## Whole-cell proteome of the marine ammonia-oxidizing archaeon Nitrosopumilus maritimus SCM1 across temperature and iron conditions (rows 1–387 of 1163)

Nitrosopumilus maritimus SCM1 is a model marine ammonia-oxidizing archaeon. It gains energy by oxidizing ammonia to nitrite and fixes carbon dioxide through the 3-hydroxypropionate/4-hydroxybutyrate cycle. Cultures were grown in trace-metal-clean medium at 23, 27 and 32 °C under low or high iron and harvested in mid-exponential phase. The whole-cell protein extracts from these conditions are pooled here into one profile.

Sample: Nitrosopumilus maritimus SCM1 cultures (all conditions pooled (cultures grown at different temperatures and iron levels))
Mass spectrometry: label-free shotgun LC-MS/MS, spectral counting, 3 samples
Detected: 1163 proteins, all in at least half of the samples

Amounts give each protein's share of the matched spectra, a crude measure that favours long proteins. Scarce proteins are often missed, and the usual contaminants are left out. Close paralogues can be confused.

Uncharacterized protein (Nmar_1547): 8.8%; Elongation factor 1-alpha (tuf): 2.2%; Alcohol dehydrogenase zinc-binding domain protein (Nmar_1622): 1.7%; Multifunctional fusion protein (rpo1C): 1.1%; PEFG-CTERM sorting domain-containing protein (Nmar_0344): 1.1%; DNA-directed RNA polymerase subunit beta (Nmar_0347): 1%; PEFG-CTERM sorting domain-containing protein (Nmar_0345): 0.95%; Serine--pyruvate transaminase (Nmar_1731): 0.93%; Copper-containing nitrite reductase (Nmar_1667): 0.91%; Thermosome (Nmar_1577): 0.87%; Elongation factor 2 (fusA): 0.83%; AAA family ATPase, CDC48 subfamily (Nmar_0101): 0.72%; A-type ATP synthase subunit A (atpA): 0.72%; AAA ATPase containing von Willebrand factor type A (VWA) domain (Nmar_1528): 0.68%; 3-hydroxypropionate--CoA ligase [ADP-forming] (Nmar_1309): 0.65%; pyruvate, phosphate dikinase (Nmar_0951): 0.64%; Short-chain dehydrogenase/reductase SDR (Nmar_1043): 0.64%; Copper-containing nitrite reductase (Nmar_1354): 0.63%; A-type ATP synthase subunit B (atpB): 0.63%; Ammonia monooxygenase, subunit B (Nmar_1503): 0.63%; Carbamoyl-phosphate synthase L chain ATP-binding (Nmar_0273): 0.62%; Thrombospondin type 3 repeat (Nmar_1527): 0.57%; Enoyl-CoA hydratase/isomerase (Nmar_1308): 0.57%; Glutamate dehydrogenase (Nmar_1312): 0.55%; Thermosome (Nmar_1792): 0.55%; 4-hydroxybutyrate--CoA ligase [ADP-forming] (Nmar_0206): 0.53%; Carboxyl transferase (Nmar_0272): 0.52%; Nitrogen regulatory protein P-II (Nmar_1523): 0.51%; Iron-containing alcohol dehydrogenase (Nmar_1110): 0.5%; Proteasome endopeptidase complex (Nmar_0811): 0.49%.
Luciferase family protein (Nmar_1109): 0.47%; Vinylacetyl-CoA Delta-isomerase (Nmar_0207): 0.45%; Chaperone protein DnaK (dnaK): 0.41%; Trans-sialidase (Nmar_0559): 0.41%; LTD domain-containing protein (Nmar_0616): 0.41%; Glycosyl transferase family 2 (Nmar_0165): 0.39%; ferredoxin--NADP(+) reductase (Nmar_0253): 0.39%; Nitrogen regulatory protein P-II (Nmar_0587): 0.38%; DNA primase DnaG (dnaG): 0.37%; Geranylgeranyl reductase (Nmar_1514): 0.36%; Large ribosomal subunit protein uL3 (rpl3): 0.36%; A-type ATP synthase subunit I (Nmar_1693): 0.36%; Exosome complex component Rrp42 (rrp42): 0.35%; Proteasome endopeptidase complex (Nmar_1314): 0.34%; Uncharacterized protein (Nmar_0999): 0.34%; Inosine-5'-monophosphate dehydrogenase (guaB): 0.33%; Peptidyl-prolyl cis-trans isomerase (Nmar_1730): 0.33%; Endonuclease GajA/Old nuclease/RecF-like AAA domain-containing protein (Nmar_1398): 0.33%; Malate dehydrogenase (mdh): 0.32%; Transcription termination factor FttA (fttA): 0.32%; Myo-inositol-1-phosphate synthase (Nmar_0649): 0.32%; Propanoyl-CoA C-acyltransferase (Nmar_1631): 0.32%; Uncharacterized protein (Nmar_0478): 0.31%; Fructose-1,6-bisphosphate aldolase/phosphatase (fbp): 0.31%; 4Fe-4S ferredoxin iron-sulfur binding domain protein (Nmar_0239): 0.31%; Phosphonate ABC transporter, periplasmic phosphonate-binding protein (Nmar_0875): 0.3%; Cold-shock DNA-binding domain protein (Nmar_0527): 0.3%; Carbamoyl phosphate synthase arginine-specific large chain (Nmar_1085): 0.29%; Secreted periplasmic Zn-dependent protease (Nmar_1638): 0.29%; Collagen triple helix repeat (Nmar_0682): 0.29%.
Periplasmic ligand-binding sensor protein (Nmar_0363): 0.28%; Exosome complex component Rrp41 (rrp41): 0.28%; Uncharacterized protein (Nmar_0627): 0.27%; Small ribosomal subunit protein uS5 (Nmar_0399): 0.27%; DNA repair and recombination protein RadA (radA): 0.27%; Putative [LysW]-L-2-aminoadipate/[LysW]-L-glutamate phosphate reductase (lysY): 0.26%; DNA-directed RNA polymerase subunit Rpo3 (rpo3): 0.26%; Regulatory protein ArsR (Nmar_1628): 0.26%; Adenosylhomocysteinase (Nmar_0964): 0.25%; Fructose-bisphosphate aldolase (Nmar_1078): 0.25%; Succinate--CoA ligase (ADP-forming) (Nmar_1123): 0.25%; Ketol-acid reductoisomerase (NADP(+)) (ilvC): 0.24%; A-type ATP synthase subunit E (atpE): 0.24%; Large ribosomal subunit protein uL2 (rpl2): 0.24%; Superoxide dismutase (Nmar_0394): 0.24%; Large ribosomal subunit protein uL10 (rpl10): 0.24%; Methylmalonyl-CoA mutase, large subunit (Nmar_0954): 0.23%; Succinate--CoA ligase (sucD): 0.23%; Uncharacterized protein (Nmar_1201): 0.23%; aspartate-semialdehyde dehydrogenase (Nmar_1586): 0.22%; Acetolactate synthase (Nmar_1072): 0.22%; Chemotaxis protein (Nmar_0445): 0.22%; FeS assembly protein SufB (Nmar_0495): 0.22%; Serine hydroxymethyltransferase (glyA): 0.21%; Sulfite reductase (Ferredoxin) (Nmar_0679): 0.21%; Large ribosomal subunit protein uL4 (rpl4): 0.21%; Vitamin B12-dependent ribonucleotide reductase (Nmar_1627): 0.21%; Glutamine synthetase (Nmar_1790): 0.21%; Methionine adenosyltransferase (Nmar_0085): 0.21%; succinate dehydrogenase (Nmar_0258): 0.2%.
Peptidase (Nmar_0467): 0.2%; Sulfate adenylyltransferase (sat): 0.2%; Uncharacterized protein (Nmar_0067): 0.2%; Proteasome subunit beta 2 (psmB2): 0.2%; Histidine kinase (Nmar_1247): 0.19%; Sulfurtransferase (Nmar_0441): 0.19%; FeS assembly protein SufD (Nmar_0496): 0.19%; DNA helicase (Nmar_0242): 0.19%; Iron-sulfur cluster carrier protein (Nmar_1234): 0.19%; Aconitate hydratase (Nmar_1482): 0.19%; Phosphoglycerate mutase (Nmar_0537): 0.19%; Copper amine oxidase-like protein (Nmar_0471): 0.19%; Large ribosomal subunit protein uL1 (rpl1): 0.19%; Peptidase (Nmar_1648): 0.18%; Phosphoenolpyruvate carboxykinase (ATP) (pckA): 0.18%; protein-synthesizing GTPase (Nmar_0072): 0.18%; Leucine--tRNA ligase (leuS): 0.18%; Small ribosomal subunit protein eS4 (rps4e): 0.18%; ATP phosphoribosyltransferase (Nmar_1559): 0.17%; Small ribosomal subunit protein uS3 (rps3): 0.17%; PEFG-CTERM sorting domain-containing protein (Nmar_0343): 0.17%; DNA topoisomerase 1 (Nmar_1322): 0.17%; Copper resistance D domain protein (Nmar_1652): 0.17%; Alanine--tRNA ligase (alaS): 0.17%; Biofilm-associated protein (Nmar_1399): 0.17%; Tetratricopeptide TPR_2 repeat protein (Nmar_0681): 0.17%; Blue (type 1) copper domain-containing protein (Nmar_0004): 0.17%; FeS assembly ATPase SufC (Nmar_0516): 0.17%; Radical SAM domain protein (Nmar_0115): 0.16%; AAA family ATPase, CDC48 subfamily (Nmar_1223): 0.16%.
2-isopropylmalate synthase (Nmar_1070): 0.16%; DEAD/DEAH box helicase domain protein (Nmar_1182): 0.16%; Ammonia monooxygenase (Nmar_1500): 0.16%; Pyridoxal-5'-phosphate-dependent protein beta subunit (Nmar_1517): 0.16%; Alcohol dehydrogenase GroES domain protein (Nmar_0523): 0.16%; Putative (lysJ): 0.16%; H(+)-transporting two-sector ATPase (Nmar_1700): 0.15%; Dihydroxy-acid dehydratase (ilvD): 0.15%; Pre-mRNA processing ribonucleoprotein, binding domain protein (Nmar_1391): 0.15%; Band 7 protein (Nmar_0825): 0.15%; Isocitrate dehydrogenase (NAD(+)) (Nmar_1379): 0.15%; Fibronectin type III domain protein (Nmar_1047): 0.15%; Type 2 DNA topoisomerase 6 subunit B (top6B): 0.15%; Aldehyde dehydrogenase (Nmar_1608): 0.15%; Hydroxymethylglutaryl-CoA synthase (Nmar_0828): 0.15%; Methionine synthase (Nmar_1267): 0.15%; Threonine synthase (Nmar_1549): 0.15%; Thrombospondin type 3 repeat (Nmar_1526): 0.15%; DNA-directed RNA polymerase subunit Rpo7 (rpo7): 0.15%; NADH dehydrogenase (Quinone) (Nmar_0279): 0.15%; Uncharacterized protein (Nmar_1179): 0.15%; Uncharacterized protein (Nmar_1651): 0.15%; Sulfotransferase (Nmar_0166): 0.15%; Beta-lactamase domain protein (Nmar_1358): 0.14%; Prephenate dehydrogenase (Nmar_0545): 0.14%; DNA/RNA-binding protein Alba (albA): 0.14%; Fumarate lyase (Nmar_1260): 0.14%; NADP oxidoreductase coenzyme F420-dependent (Nmar_0180): 0.14%; DUF2024 domain-containing protein (Nmar_1229): 0.14%; 4Fe-4S ferredoxin iron-sulfur binding domain protein (Nmar_1537): 0.14%.
Nucleic acid binding OB-fold tRNA/helicase-type (Nmar_0505): 0.14%; Histidine--tRNA ligase (Nmar_0236): 0.14%; succinate dehydrogenase (Nmar_0261): 0.14%; Probable cytosol aminopeptidase (pepA): 0.14%; 30S ribosomal protein S9 (Nmar_0425): 0.14%; Cytochrome c oxidase subunit II (Nmar_0183): 0.14%; Lysine biosynthesis enzyme LysX (Nmar_1295): 0.14%; Thiamine thiazole synthase (thi4): 0.14%; K(+)-insensitive pyrophosphate-energized proton pump (hppA): 0.14%; Argininosuccinate synthase (argG): 0.13%; Small ribosomal subunit protein uS4 (rps4): 0.13%; Aspartate/glutamate/uridylate kinase (Nmar_0193): 0.13%; Methionine--tRNA ligase (metG): 0.13%; 4Fe-4S ferredoxin iron-sulfur binding domain protein (Nmar_0443): 0.13%; Nucleic acid binding OB-fold tRNA/helicase-type (Nmar_0089): 0.13%; Radical SAM domain protein (Nmar_1388): 0.13%; Pyruvate carboxyltransferase (Nmar_1293): 0.13%; Uncharacterized protein (Nmar_1328): 0.13%; Aspartate carbamoyltransferase catalytic subunit (pyrB): 0.13%; Aminopeptidase (Nmar_0957): 0.13%; Isoleucine--tRNA ligase (Nmar_1120): 0.13%; LPPG domain containing protein (Nmar_0626): 0.13%; UvrABC system protein A (uvrA): 0.13%; peptidylprolyl isomerase (Nmar_0007): 0.13%; Small ribosomal subunit protein eS8 (rps8e): 0.13%; Chorismate synthase (aroC): 0.13%; Aspartokinase (Nmar_1754): 0.13%; Polysaccharide biosynthesis protein CapD (Nmar_0117): 0.12%; Threonine--tRNA ligase (thrS): 0.12%; Small ribosomal subunit protein uS7 (rps7): 0.12%.
Blue (Type 1) copper domain protein (Nmar_0815): 0.12%; Adenylosuccinate synthetase (purA): 0.12%; Uncharacterized protein (Nmar_1590): 0.12%; Aminotransferase (Nmar_0177): 0.12%; Large ribosomal subunit protein eL31 (rpl31e): 0.12%; Signal recognition particle 54 kDa protein (srp54): 0.12%; threonine ammonia-lyase (Nmar_0848): 0.12%; Small ribosomal subunit protein eS6 (rps6e): 0.12%; Aspartate--tRNA(Asp/Asn) ligase (aspS): 0.12%; Helicase HerA central domain-containing protein (Nmar_1243): 0.12%; Peptidase (Nmar_0333): 0.12%; Ig family protein (Nmar_0231): 0.12%; Ribulose-phosphate 3-epimerase (Nmar_0299): 0.12%; phenylalanine--tRNA ligase (Nmar_1488): 0.12%; glycine--tRNA ligase (Nmar_0063): 0.12%; Flavodoxin (Nmar_1356): 0.12%; Blue (Type 1) copper domain protein (Nmar_1102): 0.12%; Cysteine desulfurase (Nmar_0497): 0.12%; NADH dehydrogenase (Ubiquinone) 30 kDa subunit (Nmar_0278): 0.12%; Glucose-1-phosphate thymidyltransferase (Nmar_0124): 0.11%; Pyruvate flavodoxin/ferredoxin oxidoreductase domain protein (Nmar_0413): 0.11%; Blue (type 1) copper domain-containing protein (Nmar_0918): 0.11%; Thioredoxin reductase (Nmar_0672): 0.11%; Valine--tRNA ligase (Nmar_1477): 0.11%; Alkyl hydroperoxide reductase/ Thiol specific antioxidant/ Mal allergen (Nmar_1252): 0.11%; Probable translation initiation factor IF-2 (infB): 0.11%; SMC domain protein (Nmar_1245): 0.11%; Large ribosomal subunit protein uL14 (rpl14): 0.11%; Exosome complex component Rrp4 (rrp4): 0.11%; Threonine synthase (Nmar_0833): 0.11%.
2-amino-3,7-dideoxy-D-threo-hept-6-ulosonate synthase (aroA'): 0.11%; Anhydromevalonate phosphate decarboxylase (Nmar_1597): 0.11%; Polysaccharide biosynthesis protein CapD (Nmar_0146): 0.11%; Aldo/keto reductase (Nmar_0514): 0.11%; Glutamate--tRNA ligase (gltX): 0.11%; Biotin/lipoyl attachment domain-containing protein (Nmar_0274): 0.11%; Ammonium transporter (Nmar_1698): 0.11%; Small ribosomal subunit protein uS13 (rps13): 0.11%; Glutamine--fructose-6-phosphate aminotransferase [isomerizing] (Nmar_0323): 0.11%; GMP synthase [glutamine-hydrolyzing] (guaA): 0.11%; GDP-mannose 4,6-dehydratase (gmd): 0.11%; Glycoside hydrolase family 42 N-terminal domain-containing protein (Nmar_1626): 0.11%; Putative snRNP Sm-like protein (Nmar_0221): 0.11%; Uncharacterized protein (Nmar_0571): 0.1%; Cobyrinic acid ac-diamide synthase (Nmar_1214): 0.1%; Chaperone protein DnaJ (Nmar_0097): 0.1%; Uncharacterized protein (Nmar_0630): 0.1%; Formyl transferase domain protein (Nmar_0223): 0.1%; Zn-dependent hydrolase of the beta-lactamase fold-like protein (Nmar_0163): 0.1%; Large ribosomal subunit protein eL19 (rpl19e): 0.1%; Enolase (eno): 0.1%; D-isomer specific 2-hydroxyacid dehydrogenase NAD-binding (Nmar_1258): 0.1%; S-methyl-5'-thioadenosine phosphorylase (mtnP): 0.1%; Putative [LysW]-aminoadipate/[LysW]-glutamate kinase (lysZ): 0.1%; Nitrogen regulatory protein P-II (Nmar_1317): 0.1%; Probable transaldolase (tal): 0.099%; DUF83 domain-containing protein (Nmar_1701): 0.099%; Glutamyl-tRNA(Gln) amidotransferase subunit D (gatD): 0.099%; UDP-glucose/GDP-mannose dehydrogenase (Nmar_0094): 0.098%; 2-alkenal reductase (Nmar_0594): 0.098%.
phenylalanine--tRNA ligase (Nmar_1489): 0.098%; DNA topoisomerase I-fused to SWI domain (Nmar_1611): 0.097%; Aspartyl/glutamyl-tRNA(Asn/Gln) amidotransferase subunit B (gatB): 0.097%; Type 2 DNA topoisomerase 6 subunit A (top6A): 0.096%; Arginine--tRNA ligase (argS): 0.096%; IMP biosynthesis enzyme PurP domain protein (Nmar_0770): 0.096%; Alkyl hydroperoxide reductase/ Thiol specific antioxidant/ Mal allergen (Nmar_0275): 0.095%; histidine kinase (Nmar_1349): 0.095%; Peptide chain release factor subunit 1 (prf1): 0.095%; Ferritin Dps family protein (Nmar_0573): 0.094%; 3-isopropylmalate dehydratase large subunit (leuC): 0.094%; Glutamine synthetase (Nmar_1771): 0.093%; 4Fe-4S ferredoxin iron-sulfur binding domain protein (Nmar_0238): 0.092%; Beta-lactamase domain protein (Nmar_1539): 0.092%; Oxidoreductase FAD/NAD(P)-binding domain protein (Nmar_0267): 0.092%; Large ribosomal subunit protein uL6 (rpl6): 0.091%; Lysine 2,3-aminomutase related protein (Nmar_1772): 0.091%; Aldo/keto reductase (Nmar_0937): 0.091%; Phosphoribosylformylglycinamidine synthase subunit PurL (purL): 0.091%; Large ribosomal subunit protein uL15 (rpl15): 0.091%; Carbamoyl phosphate synthase small chain (carA): 0.091%; Galactose-1-phosphate uridylyltransferase (Nmar_0538): 0.09%; 30S ribosomal protein S24e (Nmar_0535): 0.09%; Phosphoglycerate kinase (pgk): 0.09%; Uncharacterized protein (Nmar_1495): 0.09%; D-alanine--D-alanine ligase (Nmar_1008): 0.089%; Argininosuccinate lyase (argH): 0.089%; Proline--tRNA ligase (proS): 0.089%; Periplasmic solute binding protein (Nmar_0328): 0.088%; Chromosome segregation ATPase-like protein (Nmar_0754): 0.087%.
NAD-dependent epimerase/dehydratase (Nmar_0977): 0.087%; Small ribosomal subunit protein uS15 (rps15): 0.087%; 3-dehydroquinate synthase (aroB'): 0.087%; Homoserine dehydrogenase (Nmar_0696): 0.087%; PilT protein domain protein (Nmar_1054): 0.086%; Aminotransferase (Nmar_0546): 0.086%; Delta-aminolevulinic acid dehydratase (Nmar_0509): 0.086%; Large ribosomal subunit protein uL18 (rpl18): 0.086%; NADH-quinone oxidoreductase, B subunit (Nmar_0277): 0.086%; Rhodanese domain protein (Nmar_0680): 0.086%; Uncharacterized protein (Nmar_1758): 0.086%; Secreted periplasmic Zn-dependent protease (Nmar_1647): 0.085%; Aminotransferase class-III (Nmar_0148): 0.085%; Acetolactate synthase small subunit (Nmar_1071): 0.084%; pyridoxal 5'-phosphate synthase (glutamine hydrolyzing) (Nmar_1479): 0.084%; Peptidase (Nmar_0973): 0.084%; Small subunit ribosomal protein S25e (Nmar_0930): 0.084%; Ornithine cyclodeaminase (Nmar_0863): 0.084%; N5-carboxyaminoimidazole ribonucleotide synthase (purK): 0.083%; Short-chain dehydrogenase/reductase SDR (Nmar_1321): 0.083%; Large ribosomal subunit protein uL11 (rpl11): 0.083%; DUF5679 domain-containing protein (Nmar_1591): 0.083%; Uncharacterized protein (Nmar_1396): 0.083%; Small ribosomal subunit protein uS12 (rps12): 0.083%; Phosphoesterase DHHA1 (Nmar_1098): 0.083%; DNA polymerase sliding clamp (pcn): 0.083%; Putative methylthioribose-1-phosphate isomerase (Nmar_0169): 0.083%; Uncharacterized protein (Nmar_0269): 0.082%; Uncharacterized protein (Nmar_1483): 0.082%; Uncharacterized protein (Nmar_1538): 0.081%.
Proteasome subunit beta 1 (psmB1): 0.081%; Tryptophan synthase beta chain (trpB): 0.081%; GTP-binding protein HSR1-related (Nmar_1534): 0.08%; A-type ATP synthase subunit D (atpD): 0.08%; Phosphoglucomutase/phosphomannomutase alpha/beta/alpha domain I (Nmar_1447): 0.08%; peptidylprolyl isomerase (Nmar_1740): 0.08%; Uncharacterized protein (Nmar_0377): 0.08%; UbiD family decarboxylase (Nmar_0555): 0.079%; Transcription factor E (tfe): 0.079%; Thymidylate synthase complementing protein ThyX (Nmar_0698): 0.079%; Serine--tRNA ligase (serS): 0.079%; PEFG-CTERM sorting domain-containing protein (Nmar_1684): 0.079%; Guanylate cyclase domain-containing protein (Nmar_1062): 0.079%; histidine kinase (Nmar_1766): 0.078%; Polyprenyl synthetase (Nmar_0312): 0.078%; Exonuclease SbcC (Nmar_0714): 0.077%; Zinc-ribbon domain-containing protein (Nmar_0209): 0.077%; Uncharacterized protein (Nmar_0836): 0.076%; Copper-binding protein (Nmar_1649): 0.076%; Protein translocase subunit SecY (secY): 0.076%; Radical SAM domain protein (Nmar_0336): 0.076%; Transcriptional regulator, TrmB (Nmar_0114): 0.075%; Citryl-CoA lyase (Nmar_1621): 0.075%; OBG-type G domain-containing protein (Nmar_0980): 0.075%; Zinc-ribbon domain-containing protein (Nmar_1188): 0.075%; 5-formaminoimidazole-4-carboxamide-1-(beta)-D-ribofuranosyl 5'-monophosphate synthetase (purP): 0.075%; Lysine--tRNA ligase (lysS): 0.075%; Large ribosomal subunit protein P1 (rpl12): 0.075%; ATPase associated with various cellular activities AAA_5 (Nmar_1515): 0.074%; Uncharacterized protein (Nmar_0045): 0.074%.
Homoserine kinase (thrB): 0.074%; Metal dependent phosphohydrolase (Nmar_1210): 0.074%; Phosphoribosylformylglycinamidine cyclo-ligase (purM): 0.074%; Small ribosomal subunit protein uS2 (rps2): 0.074%; Glutamyl-tRNA(Gln) amidotransferase subunit E (gatE): 0.073%; Branched-chain-amino-acid aminotransferase (ilvE): 0.073%; histidine kinase (Nmar_1207): 0.072%; Hemerythrin-like domain-containing protein (Nmar_1353): 0.072%; SMC domain protein (Nmar_1213): 0.072%; TATA-box-binding protein (tbp): 0.072%; 3-hydroxybutyryl-CoA dehydrogenase (Nmar_1028): 0.072%; Uncharacterized protein (Nmar_1546): 0.072%; Protein-disulfide isomerase (Nmar_0884): 0.071%; Response regulator receiver protein (Nmar_0978): 0.071%; Oxidoreductase FAD/NAD(P)-binding domain protein (Nmar_1389): 0.071%; Iron-sulfur cluster assembly accessory protein (Nmar_1303): 0.07%; Uncharacterized protein (Nmar_1676): 0.07%; Ribose-phosphate pyrophosphokinase (Nmar_1774): 0.07%; Dihydropyrimidinase (Nmar_0214): 0.07%; MIP18 family-like domain-containing protein (Nmar_0262): 0.07%; NAD(P)H-hydrate epimerase (nnrE): 0.07%; Deoxyhypusine synthase (Nmar_0648): 0.07%; ATPase V (Nmar_0503): 0.07%; DNA ligase (lig): 0.069%; NACHT domain-containing protein (Nmar_1472): 0.069%; Short-chain dehydrogenase/reductase SDR (Nmar_0634): 0.069%; ORC1-type DNA replication protein (Nmar_0001): 0.069%; Signal recognition particle receptor FtsY (ftsY): 0.069%; Chromosome segregation ATPase-like protein (Nmar_1075): 0.068%; Flavin prenyltransferase UbiX (ubiX): 0.068%.
Glyceraldehyde-3-phosphate dehydrogenase (NAD(P)(+)) (Phosphorylating) (Nmar_0831): 0.068%; Citrate synthase (Nmar_1099): 0.068%; Transketolase central region (Nmar_0300): 0.068%; Isopropylmalate/isohomocitrate dehydrogenase (Nmar_1069): 0.068%; Glutamyl-tRNA(Gln) amidotransferase subunit A (gatA): 0.068%; Short-chain dehydrogenase/reductase SDR (Nmar_1786): 0.068%; UBA/THIF-type NAD/FAD binding protein (Nmar_1548): 0.068%; Lyase (Nmar_1199): 0.068%; Ornithine carbamoyltransferase (Nmar_0397): 0.068%; tRNA-splicing ligase RtcB (rtcB): 0.068%; 3-hydroxy-3-methylglutaryl coenzyme A reductase (Nmar_1560): 0.068%; Histidine kinase (Nmar_0189): 0.067%; Uncharacterized protein (Nmar_1712): 0.066%; Alkyl hydroperoxide reductase/ Thiol specific antioxidant/ Mal allergen (Nmar_1496): 0.066%; dolichyl-phosphooligosaccharide-protein glycotransferase (Nmar_0075): 0.066%; Ribosomal protein L7Ae/L30e/S12e/Gadd45 (Nmar_0352): 0.066%; Adenine phosphoribosyltransferase (apt): 0.065%; Small ribosomal subunit protein uS8 (rps8): 0.065%; DUF35 domain-containing protein (Nmar_1630): 0.065%; Small ribosomal subunit protein uS11 (rps11): 0.065%; CTP synthase (pyrG): 0.065%; Proteinase inhibitor I1 Kazal (Nmar_1015): 0.065%; Transcription elongation factor Spt5 (spt5): 0.064%; Phosphate ABC transporter, periplasmic phosphate-binding protein (Nmar_0479): 0.064%; Dehydrogenase (Flavoprotein)-like protein (Nmar_0359): 0.064%; Proton-translocating NADH-quinone oxidoreductase, chain L (Nmar_0285): 0.064%; Translation initiation factor 2 subunit alpha (Nmar_0077): 0.064%.

The uncharacterized protein Nmar_1547 leads the list by a wide margin, followed by elongation factor 1-alpha; other abundant proteins include an alcohol dehydrogenase, RNA polymerase subunits, thermosome chaperonins, elongation factor 2 and A-type ATP synthase subunits. Ammonia-oxidation machinery ranks high, including ammonia monooxygenase subunit B and two copper-containing nitrite reductases. So do enzymes of the 3-hydroxypropionate/4-hydroxybutyrate carbon fixation cycle, such as 3-hydroxypropionate--CoA ligase, 4-hydroxybutyrate--CoA ligase and vinylacetyl-CoA delta-isomerase, as expected for a chemolithoautotroph. Values are each protein's share of the total spectral counts, not absolute amounts.